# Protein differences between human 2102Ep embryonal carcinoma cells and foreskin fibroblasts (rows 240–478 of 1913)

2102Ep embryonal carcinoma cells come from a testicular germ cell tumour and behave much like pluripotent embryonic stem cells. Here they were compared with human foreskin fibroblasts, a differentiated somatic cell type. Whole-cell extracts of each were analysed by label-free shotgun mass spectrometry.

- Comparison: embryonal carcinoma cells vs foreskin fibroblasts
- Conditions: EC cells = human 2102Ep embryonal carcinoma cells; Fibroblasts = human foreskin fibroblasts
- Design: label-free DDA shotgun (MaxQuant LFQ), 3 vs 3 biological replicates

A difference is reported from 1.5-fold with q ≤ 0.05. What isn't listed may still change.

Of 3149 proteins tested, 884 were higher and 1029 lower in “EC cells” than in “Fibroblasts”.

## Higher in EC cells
gene	accession	factor	replicates_agreeing
PDS5A	Q29RF7	9.2-fold	3/3
NUDCD1	Q96RS6	9-fold	3/3
FLNB	O75369	8.9-fold	3/3
PTMA	P06454	8.5-fold	3/3
TSR1	Q2NL82	8.3-fold	3/3
SAFB	Q15424	7.4-fold	3/3
WDR43	Q15061	7.2-fold	3/3
EPB41L2	O43491	7.1-fold	3/3
KDM1A	O60341	7.1-fold	3/3
NOL6	Q9H6R4	7-fold	3/3
CHERP	Q8IWX8	7-fold	3/3
EBNA1BP2	Q99848	6.9-fold	3/3
THRAP3	Q9Y2W1	6.8-fold	3/3
NUP107	P57740	6.7-fold	3/3
RPA2	P15927	6.7-fold	3/3
PSME3	P61289	6.6-fold	3/3
USP7	Q93009	6.6-fold	3/3
CPSF1	Q10570	6.4-fold	3/3
GTF2I	P78347	6.3-fold	3/3
TBRG4	Q969Z0	6.1-fold	3/3
BOP1	Q14137	6.1-fold	3/3
DRG1	Q9Y295	6-fold	3/3
C12orf57	Q99622	5.9-fold	3/3
GTPBP4	Q9BZE4	5.9-fold	3/3
PCNA	P12004	5.8-fold	3/3
ARFGEF1	Q9Y6D6	5.8-fold	3/3
PRPSAP2	O60256	5.8-fold	3/3
SART3	Q15020	5.6-fold	3/3
SRP14	P37108	5.5-fold	3/3
PAK1	Q13153	5.5-fold	3/3
RAVER1	Q8IY67	5.5-fold	3/3
TCERG1	O14776	5.4-fold	3/3
JPT2	Q9H910	5.3-fold	3/3
DDX39A	O00148	5.3-fold	3/3
DHX30	Q7L2E3	5.2-fold	3/3
MARCKSL1	P49006	5.2-fold	3/3
HK2	P52789	5.2-fold	3/3
PPT1	P50897	5.2-fold	3/3
SIN3A	Q96ST3	5.1-fold	3/3
RBM8A	Q9Y5S9	5.1-fold	3/3
ENO2	P09104	4.9-fold	3/3
HNRNPAB	Q99729	4.9-fold	3/3
GEMIN5	Q8TEQ6	4.8-fold	3/3
DFFA	O00273	4.8-fold	3/3
TBL3	Q12788	4.8-fold	3/3
PFAS	O15067	4.8-fold	3/3
TRIM28	Q13263	4.7-fold	3/3
PQBP1	O60828	4.7-fold	3/3
EZR	P15311	4.7-fold	3/3
TJP2	Q9UDY2	4.7-fold	3/3
BCAT1	P54687	4.6-fold	3/3
SMARCC1	Q92922	4.6-fold	3/3
TMPO	P42166	4.6-fold	3/3
CBX5	P45973	4.6-fold	3/3
MRTO4	Q9UKD2	4.6-fold	3/3
CLPX	O76031	4.5-fold	3/3
RBBP7	Q16576	4.4-fold	3/3
ZNF207	O43670	4.3-fold	3/3
MACF1	H3BPE1	4.3-fold	3/3
RFC3	P40938	4.3-fold	3/3

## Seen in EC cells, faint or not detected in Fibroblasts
symbol	accession	replicates_detected
CD2AP	Q9Y5K6	3/3
SHPK	Q9UHJ6	3/3
CRMP1	Q14194	3/3
RFC2	P35250	3/3
PTPN1	P18031	3/3
SALL4	Q9UJQ4	3/3
AAAS	Q9NRG9	3/3
PRODH	O43272	3/3
WDR5	P61964	3/3
EXOSC10	Q01780	3/3
UTP20	O75691	3/3
ARSL	P51690	3/3
DCTPP1	Q9H773	3/3
HPDL	Q96IR7	3/3
USP10	Q14694	3/3
RRP1B	Q14684	3/3
FGD4	Q96M96	3/3
ESRP1	Q6NXG1	3/3
NOP10	Q9NPE3	3/3
TPD52	E5RFR7	3/3
SEPTIN6	Q14141	3/3
LYAR	Q9NX58	3/3
UBFD1	O14562	3/3
THOC3	Q96J01	3/3
RFC5	P40937	3/3
NACC1	Q96RE7	3/3
HCCS	P53701	3/3
GGCT	O75223	3/3
ZRANB2	O95218	3/3
PYM1	Q9BRP8	3/3
TOMM5	Q8N4H5	3/3
DAP3	P51398	3/3
CA2	P00918	3/3
ANXA3	P12429	3/3
UBE2G1	P62253	3/3
POLDIP3	Q9BY77	3/3
MYCBP	Q99417	3/3
PDZD11	Q5EBL8	3/3
CLDN6	P56747	3/3
FAM50A	Q14320	3/3
KIF2C	Q99661	3/3
RIF1	Q5UIP0	3/3
POLD1	P28340	3/3
YTHDC1	Q96MU7	3/3
UTP4	Q969X6	3/3
BMS1	Q14692	3/3
DHTKD1	Q96HY7	3/3
CISD1	Q9NZ45	3/3
RPS6KA1	Q15418	3/3
PPID	Q08752	3/3
SF3B4	Q15427	3/3
RFC4	P35249	3/3
GRSF1	Q12849	3/3
ZMYND8	A0A087WVZ6	3/3
RPL7L1	Q6DKI1	3/3
AP1M2	Q9Y6Q5	3/3
PPIL1	Q9Y3C6	3/3
ASH2L	Q9UBL3	3/3
PPIG	Q13427	3/3
SUPT5H	O00267	3/3

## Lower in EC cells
gene	accession	factor	replicates_agreeing
SELENBP1	Q13228	11-fold	3/3
CD151	P48509	11-fold	2/2
GSN	P06396	10-fold	3/3
CD63	P08962	10-fold	3/3
FHL1	Q13642	10-fold	3/3
MAPK3	P27361	10-fold	3/3
CD44	P16070	10-fold	3/3
P3H3	Q8IVL6	10-fold	3/3
ANXA4	P09525	9.6-fold	3/3
ARL6IP5	O75915	9.5-fold	3/3
THY1	P04216	9.4-fold	3/3
ANXA11	P50995	9.3-fold	3/3
FHL2	Q14192	9.2-fold	2/2
CYP51A1	Q16850	9.1-fold	3/3
STX12	Q86Y82	8.9-fold	3/3
SDCBP	O00560	8.9-fold	3/3
CD81	P60033	8.9-fold	3/3
HLA-A	P04439	8.8-fold	3/3
NQO1	P15559	8.5-fold	3/3
LSS	P48449	8.5-fold	3/3
SFXN3	Q9BWM7	8.2-fold	3/3
S100A10	P60903	7.9-fold	3/3
CAVIN1	Q6NZI2	7.8-fold	3/3
CAV1	Q03135	7.7-fold	3/3
PITRM1	Q5JRX3	7.6-fold	3/3
NIBAN2	Q96TA1	7.2-fold	3/3
S100A4	P26447	7.2-fold	3/3
BLVRA	P53004	7.2-fold	3/3
ATL3	F5H6I7	7.1-fold	3/3
RPS4Y1	P22090	7-fold	2/2
DECR1	Q16698	6.9-fold	3/3
CBR3	O75828	6.9-fold	3/3
OXCT1	P55809	6.7-fold	3/3
RAB13	P51153	6.7-fold	3/3
PLEC	Q15149	6.7-fold	3/3
NT5E	P21589	6.6-fold	3/3
LMNA	P02545	6.4-fold	3/3
GLIPR2	Q9H4G4	6.4-fold	2/2
STAT2	P52630	6.3-fold	3/3
NUCB2	P80303	6.2-fold	3/3
GK/GK3	P32189	6.1-fold	2/2
LGALS1	P09382	6.1-fold	3/3
TCIRG1	Q13488	6.1-fold	2/2
ADK	P55263	6.1-fold	3/3
PALLD	Q8WX93	6.1-fold	2/2
GBE1	Q04446	6-fold	3/3
GBA1	P04062	6-fold	3/3
ACAT1	P24752	5.9-fold	3/3
TMEM35A	Q53FP2	5.9-fold	2/2
FAM120A	Q9NZB2	5.8-fold	2/2
COL6A3	P12111	5.7-fold	3/3
SLC25A24	Q6NUK1	5.7-fold	3/3
CAPNS1	P04632	5.7-fold	3/3
SUCLG2	Q96I99	5.6-fold	3/3
SCD	O00767	5.6-fold	2/2
SNX18	Q96RF0	5.6-fold	3/3
VIM	P08670	5.6-fold	3/3
ARMCX3	Q9UH62	5.6-fold	2/2
MAP1LC3B/MAP1LC3B2	Q9GZQ8	5.5-fold	3/3

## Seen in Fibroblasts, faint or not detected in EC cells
gene	accession	replicates_detected
MRGPRF	Q96AM1	3/3
CAVIN2	O95810	3/3
IL6ST	P40189	3/3
SORBS3	O60504	3/3
DOCK7	Q96N67	3/3
SLC22A4	Q9H015	3/3
TSPAN3	O60637	3/3
CLMP	Q9H6B4	3/3
ROCK2	O75116	3/3
TGFB1I1	O43294	3/3
APLP2	Q06481	3/3
ATP5MJ	P56378	3/3
MAGT1	Q9H0U3	3/3
PAM	P19021	3/3
COLEC12	Q5KU26	3/3
RAB32	Q13637	3/3
DCTN3	O75935	3/3
MICAL1	Q8TDZ2	3/3
IAH1	Q2TAA2	3/3
CD109	Q6YHK3	3/3
LPXN	O60711	3/3
PTP4A2/PTP4A1	Q12974	3/3
UBE2L6	O14933	3/3
ADAM9	Q13443	3/3
PRNP	P04156	3/3
PI4KA	P42356	3/3
P3H4	Q92791	3/3
OPTN	Q96CV9	3/3
ENG	P17813	3/3
ECM1	Q16610	3/3
LMCD1	Q9NZU5	3/3
HSD17B11	Q8NBQ5	3/3
CNRIP1	Q96F85	3/3
CD99	P14209	3/3
UBXN6	Q9BZV1	3/3
TIMP2	P16035	3/3
DNM1	Q05193	3/3
RAB23	Q9ULC3	3/3
SYNE3	Q6ZMZ3	3/3
SEPTIN10	Q9P0V9	3/3
TSPAN6	O43657	3/3
ACAD11	Q709F0	3/3
GOLGA3	Q08378	3/3
ANO10	Q9NW15	3/3
CTHRC1	Q96CG8	3/3
SLC25A12	O75746	3/3
ACSL1	P33121	3/3
AIDA	Q96BJ3	3/3
SPATS2L	Q9NUQ6	3/3
EPB41L3	Q9Y2J2	3/3
LOX	P28300	3/3
PI4K2A	Q9BTU6	3/3
SLC11A2	P49281	3/3
LPIN1	Q14693	3/3
PEX11B	O96011	3/3
LUM	P51884	3/3
ABI1	Q8IZP0	3/3
EXOC4	Q96A65	3/3
AP2S1	P53680	3/3
AAK1	Q2M2I8	3/3